Ppp1cc Serine/threonine-protein phosphatase PP1-gamma catalytic subunit in Mus musculus (entries 1 to 178 of 357)

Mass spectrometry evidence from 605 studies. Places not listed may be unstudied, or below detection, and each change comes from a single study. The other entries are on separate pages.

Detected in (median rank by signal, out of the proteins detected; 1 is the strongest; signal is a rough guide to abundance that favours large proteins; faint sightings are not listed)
bone marrow inflammatory monocytes | #63 of 6700 (1 study)
sperm | #150 of 4200 (3 studies, 130 to 190)
oocytes and preimplantation embryos | #180 of 2600 (1 study)
small cell lung cancer cells | #290 of 5700 (1 study)
kidney glomerulus | #390 of 8800 (1 study)
T-cell blasts | #280 of 4100 (1 study)
activated B cells | #420 of 7800 (2 studies, 250 to 590)
testis | #340 of 5200 (9 studies, middle half 300 to 730)
colon (Mus musculus with Citrobacter rodentium) | #330 of 4700 (1 study)
pancreatic epithelial cells | #370 of 5400 (1 study)
preMegE bone marrow progenitors | #330 of 4200 (1 study)
preCFU-E bone marrow progenitors | #340 of 4400 (1 study)
cytotoxic T cells | #420 of 6600 (5 studies, 340 to 1700)
hematopoietic stem cells | #470 of 5100 (2 studies, 400 to 530)
pluripotent stem cells | #580 of 7000 (1 study)
Th2 cells | #600 of 7100 (1 study)
granulosa cells | #410 of 3200 (1 study)
round spermatids | #590 of 6100 (2 studies, 150 to 1000)
hematopoietic progenitor cells | #640 of 6600 (1 study)
neural retina | #620 of 6200 (2 studies, 360 to 880)
thoracic aorta | #740 of 7900 (1 study)
corpus callosum | #600 of 5100 (2 studies, 240 to 950)
embryonic cerebral cortex | #660 of 6200 (2 studies, 440 to 870)
Pfa1 embryonic fibroblasts | #390 of 1900 (1 study)
cultured hippocampal neurons | #590 of 4400 (1 study)
J774A.1 cells | #690 of 5900 (1 study)
midbrain | #640 of 5100 (1 study)
inhibitory forebrain neurons | #620 of 3800 (1 study)
BMA3.1A7 cells | #780 of 5500 (1 study)
cerebellum | #770 of 5500 (9 studies, middle half 660 to 820)
thymus | #920 of 7800 (3 studies, 280 to 2200)
dentate gyrus granule cell layer | #650 of 3700 (1 study)
thalamus | #780 of 5200 (2 studies, 760 to 800)
pancreatic cancer organoids | #780 of 5100 (1 study)
cerebral cortex | #830 of 5600 (12 studies, middle half 590 to 2000)
Hepa 1-6 cells | #980 of 7800 (1 study)
hippocampal CA pyramidal cell layer | #690 of 3800 (1 study)
astrocytes | #930 of 6800 (2 studies, 370 to 1500)
neuroblastoma tumor | #1000 of 8200 (2 studies, 900 to 1200)
RAW264.7 cells | #830 of 5300 (3 studies, 580 to 1900)
primary neurons | #1100 of 9200 (1 study)
striatum | #860 of 5400 (8 studies, middle half 780 to 1100)
olfactory bulb | #840 of 5200 (2 studies, 770 to 920)
frontal cortex | #770 of 4200 (3 studies, 480 to 1300)
Pfa1 cells | #790 of 4100 (1 study)
C2C12 cells | #970 of 6100 (2 studies, 700 to 1200)
3T3-L1 adipocytes | #690 of 3000 (1 study)
microglia | #960 of 5600 (10 studies, middle half 820 to 1500)
jejunum | #1100 of 7600 (2 studies, 480 to 1800)
forebrain excitatory neurons | #880 of 4700 (1 study)
morula | #740 of 3300 (3 studies, 530 to 1800)
hypothalamus | #920 of 5000 (8 studies, middle half 800 to 1100)
ovary | #1100 of 6900 (2 studies, 470 to 1800)
mini-oocytes | #1100 of 6000 (1 study)
Neuro-2a cells | #810 of 3500 (3 studies, 480 to 1400)
osteoclasts | #810 of 3400 (1 study)
spinal cord macrophages | #1300 of 8400 (1 study)
cardiomyocytes | #1000 of 5500 (3 studies, 550 to 4100)
dentate gyrus | #960 of 4700 (1 study)
neural stem cells | #900 of 4000 (3 studies, 610 to 1500)
hippocampal neurons | #1200 of 7300 (2 studies, 1100 to 1400)
retina | #870 of 3800 (12 studies, middle half 760 to 1000)
tenocytes | #1100 of 6200 (1 study)
embryonic stem cells | #1000 of 5000 (25 studies, middle half 760 to 1700)
γδT17 cells | #1200 of 6100 (1 study)
somites | #1300 of 7500 (1 study)
neural progenitor cells | #730 of 2400 (3 studies, 420 to 1400)
rod photoreceptors | #500 of 1100 (1 study)
intestinal organoids | #1100 of 5300 (2 studies, 1000 to 1300)
cortical neurons | #1200 of 5800 (6 studies, 910 to 5400)
abscess interface (Mus musculus with Staphylococcus aureus) | #740 of 2200 (1 study)
hippocampus | #1000 of 4100 (39 studies, middle half 760 to 1400)
macrophages | #1200 of 5500 (2 studies, 760 to 1600)
full-grown oocytes | #900 of 3200 (2 studies, 690 to 1100)
2-cell embryo | #760 of 2200 (1 study)
cortical cultures (Mus musculus with Human alphaherpesvirus 1) | #1000 of 4100 (1 study)
brain | #1200 of 5200 (40 studies, middle half 800 to 2100)
IMG microglial cells | #1400 of 7700 (2 studies, 1300 to 1600)
C2C12 myotubes | #1200 of 5400 (2 studies, 460 to 2000)
cecal submucosal edema | #760 of 2100 (1 study)
pancreatic cancer cells | #1400 of 7100 (1 study)
spleen B cells | #1300 of 5900 (2 studies, 470 to 2100)
nucleus accumbens | #680 of 1600 (3 studies, 400 to 1100)
oocytes | #1000 of 3700 (3 studies, 970 to 1400)
germinal vesicle oocytes | #1100 of 3800 (2 studies, 840 to 1300)
bone marrow-derived macrophages | #1200 of 5100 (11 studies, middle half 950 to 1600)
kidney abscess (Mus musculus with Staphylococcus aureus) | #790 of 2100 (1 study)
CD8+ T cells | #1400 of 6700 (14 studies, middle half 1200 to 2500)
glomeruli | #1700 of 9700 (1 study)
cardiac outflow tract | #1400 of 6200 (1 study)
T cells | #1200 of 5100 (4 studies, 150 to 3700)
cortical cultures | #1100 of 4200 (1 study)
posterior presomitic mesoderm | #1500 of 7400 (1 study)
skin | #920 of 2700 (3 studies, 490 to 2200)
kidney cortex | #750 of 1800 (1 study)
anterior presomitic mesoderm | #1500 of 7500 (1 study)
pancreatic islets | #1400 of 5900 (5 studies, 1200 to 2900)
cortex | #1000 of 3400 (4 studies, 180 to 1500)
bEnd.3 cells | #1300 of 5300 (2 studies, 400 to 2300)
8-cell embryo | #800 of 1900 (4 studies, 780 to 1900)
cultured microglia | #1500 of 7000 (1 study)
colon | #1600 of 7500 (5 studies, 390 to 2600)
suprachiasmatic nucleus | #740 of 1500 (1 study)
gonadal white adipocytes | #1700 of 7600 (1 study)
peritoneal mast cells | #1300 of 4700 (1 study)
spinal cord | #1100 of 3500 (3 studies, 390 to 2200)
small intestine | #1500 of 6000 (2 studies, 1100 to 1900)
calvaria | #1300 of 4600 (1 study)
neocortex | #1400 of 5100 (1 study)
immortalized bone marrow-derived macrophages | #1400 of 4800 (4 studies, 840 to 2400)
tendon | #940 of 2300 (1 study)
C2C12 myoblasts | #820 of 1700 (1 study)
cone photoreceptors | #670 of 1100 (1 study)
Hoxb8-derived macrophages | #1400 of 5100 (2 studies, 370 to 2500)
large intestine | #1700 of 7300 (1 study)
spleen | #1600 of 6600 (11 studies, middle half 1100 to 2100)
embryonic fibroblasts | #1400 of 4700 (21 studies, middle half 1000 to 2300)
dorsal root ganglion | #1900 of 8800 (2 studies, 1700 to 2100)
Th17 cells | #1200 of 3100 (1 study)
peritoneal macrophages | #1700 of 6800 (1 study)
bone marrow | #1600 of 6200 (3 studies, 1600 to 3100)
leukemia stem cells | #1600 of 6100 (2 studies, 1200 to 2000)
mIMCD-3 cells | #1500 of 5100 (2 studies, 1200 to 1800)
lung | #1700 of 6300 (15 studies, middle half 1300 to 2300)
4-cell embryo | #940 of 2000 (3 studies, 850 to 2000)
muscle stem cells | #1600 of 5900 (2 studies, 1100 to 2100)
caudate putamen | #800 of 1500 (1 study)
immortalized macrophages | #1200 of 3400 (2 studies, 1200 to 1300)
kidney tubules | #1700 of 6100 (2 studies, 1200 to 2200)
BV-2 cells | #1700 of 6100 (4 studies, 680 to 2300)
sciatic nerve | #1700 of 6400 (5 studies, 1600 to 2200)
MIN6 cells | #2000 of 8300 (1 study)
mixed forebrain culture | #1300 of 3300 (1 study)
iKras PDAC cells | #1600 of 5100 (1 study)
natural killer cells | #1500 of 4600 (2 studies, 900 to 2100)
head | #1700 of 5800 (1 study)
paw skin | #1900 of 6900 (2 studies, 1800 to 2000)
blastocyst | #1500 of 4300 (4 studies, 900 to 1800)
subcutaneous adipose tissue | #1800 of 6200 (2 studies, 760 to 2800)
spermatocytes | #1900 of 7000 (1 study)
femur | #1400 of 3700 (2 studies, 420 to 2400)
CD4+ T cells | #1900 of 6600 (8 studies, middle half 1500 to 2300)
activated splenocytes | #1600 of 5000 (1 study)
marginal zone B cells | #1600 of 4900 (1 study)
splenic marginal zone B cells | #1600 of 4900 (1 study)
cortical thymic epithelial cells | #1300 of 2900 (1 study)
circle of Willis | #1500 of 4000 (1 study)
naive CD8+ T cells | #1600 of 4700 (2 studies, 1100 to 2100)
primary myoblasts | #1700 of 5000 (2 studies, 1200 to 2200)
mammary tumor cells | #1200 of 2700 (1 study)
visceral adipose tissue | #1900 of 6300 (2 studies, 1100 to 2600)
ventral mesencephalon | #920 of 1500 (1 study)
colon epithelial cells | #1600 of 4700 (2 studies, 990 to 2300)
splenic red pulp macrophages | #1900 of 6400 (1 study)
lung tumor | #1700 of 5000 (2 studies, 1200 to 2200)
ileum | #1500 of 3800 (2 studies, 580 to 2500)
CT26 cells | #1100 of 2100 (1 study)
retinal progenitor cells | #1700 of 4700 (1 study)
Hoxb8 progenitor cells | #1800 of 4800 (1 study)
kidney | #2000 of 5900 (16 studies, middle half 1300 to 2400)
aorta | #1700 of 4200 (2 studies, 1500 to 1800)
late 1-cell embryo | #1900 of 5200 (2 studies, 1500 to 2200)
glomerulus | #1600 of 4100 (4 studies, 1300 to 2800)
activated T cells | #1200 of 2300 (1 study)
spinal cord stem cell cultures | #2300 of 7700 (1 study)
embryo | #1900 of 5400 (2 studies, 1700 to 2100)
peritoneal exudate cells | #1800 of 4700 (1 study)
splenic CD4+ T cells | #1100 of 1700 (1 study)
forebrain | #1800 of 4700 (2 studies, 890 to 2700)
hippocampal slice culture | #1100 of 1800 (1 study)
right ventricle | #1900 of 4900 (3 studies, 1700 to 3400)
late 2-cell embryo | #1900 of 5200 (2 studies, 1600 to 2300)
spermatogonia | #2100 of 5900 (2 studies, 2000 to 2200)
mast cells | #2200 of 6600 (1 study)
MII oocytes | #1900 of 5200 (3 studies, 350 to 2900)
gastruloids | #1900 of 5000 (1 study)
subcutaneous white adipose tissue | #2100 of 6100 (3 studies, 900 to 2400)
spleen T cells | #1600 of 3300 (1 study)